**Organic acids and polar metabolites in stool from children with ulcerative colitis in remission at week 4 (HILIC, negative mode)**

Children newly diagnosed with ulcerative colitis were followed for a year. After diagnosis they were treated with mesalamine, an anti-inflammatory aminosalicylate, with or without corticosteroids first. This stool was collected at week 4 from children whose disease was inactive by the Pediatric Ulcerative Colitis Activity Index. Methanol extracts of whole stool were measured by hydrophilic-interaction LC-MS in negative ion mode.

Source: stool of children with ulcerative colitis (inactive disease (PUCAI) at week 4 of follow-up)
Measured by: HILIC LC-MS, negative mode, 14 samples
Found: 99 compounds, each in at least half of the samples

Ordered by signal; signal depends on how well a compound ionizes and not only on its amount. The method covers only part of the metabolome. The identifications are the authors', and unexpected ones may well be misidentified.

1. Uracil
2. Glutamic acid
3. Xanthine
4. Succinic acid
5. Chenodeoxycholic acid or Deoxycholic acid
6. Valeric acid or Methylbutyric acid or Isovaleric acid
7. Hexose
8. 2-Hydroxyglutaric acid
9. 4-Hydroxybenzaldehyde
10. Sucrose or Lactose or Trehalose
11. Xylose — found in 12 of 14
12. Glucuronic acid
13. 1-Methyluric acid
14. Anhydroglucose
15. 3-Methyladipic acid or Pimelic acid
16. Propionic acid
17. N-Acetylglutamic acid
18. Erythronic acid or Threonic acid
19. 3-(3-Hydroxyphenyl)propionic acid — found in 13 of 14
20. Hydroxybutyric acid or Hydroxyisobutyric acid
21. Adipic acid or Methylglutaric acid
22. Nicotinic acid
23. 3-Methyl-2-oxovaleric acid or 4-Methyl-2-oxovaleric acid
24. Phenyllactic acid
25. 1-Methylxanthine
26. 2-Isopropylmalic acid
27. Adenine
28. Malonic acid
29. Inositol — found in 8 of 14
30. Citric acid or Isocitric acid
31. Phenylacetic acid — found in 13 of 14
32. Quinic acid
33. 2-Oxoisovaleric acid — found in 12 of 14
34. 2-Oxoglutaric acid — found in 13 of 14
35. Suberic acid
36. Sebacic acid
37. Lithocholic acid — found in 12 of 14
38. Malic acid
39. Xanthurenic acid — found in 12 of 14
40. Oxalic acid
41. Inosine — found in 12 of 14
42. Gentisic acid
43. Aspartic acid
44. Guanine — found in 11 of 14
45. 3-Hydroxykynurenic acid — found in 13 of 14
46. Lactose
47. Thymine
48. Quinolinic acid — found in 13 of 14
49. 4-Pyridoxic acid
50. Pantothenic acid
51. Fumaric acid or Maleic acid
52. Valeric acid or Isovaleric acid
53. Guanosine — found in 12 of 14
54. 2-Aminoadipic acid
55. Uridine
56. Tartaric acid
57. 7-Methylxanthine — found in 13 of 14
58. Butyric acid
59. Lactic acid
60. Threitol — found in 13 of 14
61. Uric acid
62. 2-Hydroxy-3-methylvaleric acid or Hydroxyisocaproic acid
63. Hypoxanthine
64. Indolelactic acid — found in 12 of 14
65. Aconitic acid — found in 11 of 14
66. Taurodeoxycholic acid or Taurochenodeoxycholic acid — found in 9 of 14
67. Pseudouridine
68. 2-Hydroxy-3-methylbutyric acid or Hydroxyisovaleric acid
69. 4-Hydroxybenzeneacetonitrile — found in 9 of 14
70. 3-(3-Hydroxyphenyl)propanoic acid
71. Sorbitol
72. Glycocholic acid
73. Adipic acid
74. Orotic acid
75. 3-Hydroxy-3-methylglutaric acid
76. Hydrocinnamic acid
77. Fucose
78. Glycerol 3-phosphate — found in 11 of 14
79. Salicylic acid
80. dTMP — found in 12 of 14
81. 3-Hydroxyphenylacetic acid
82. Glyceric acid
83. 5-Acetylamino-6-amino-3-methyluracil
84. Adonitol or Arabitol
85. N-Acetylalanine
86. Hydrocaffeic acid
87. 1,3,7-Trimethyluric acid
88. 2-Aminobutyric acid
89. Hexanoic acid
90. 3-Methylglutaconic acid
91. Homovanillic acid
92. 1-Methylhistidine — found in 9 of 14
93. Saccharin
94. Hydroxyphenylacetic acid — found in 9 of 14
95. Indole-3-propionic acid
96. Caprylic acid
97. 4-Methylcatechol
98. Acesulfame — found in 7 of 14
99. Glucaric acid — found in 11 of 14

Nucleobases (uracil, xanthine), glutamate and succinate lead the list. Products of bacterial fermentation are also present, including propionic, butyric and branched or straight-chain valeric acids. The artificial sweeteners saccharin and acesulfame come from the diet.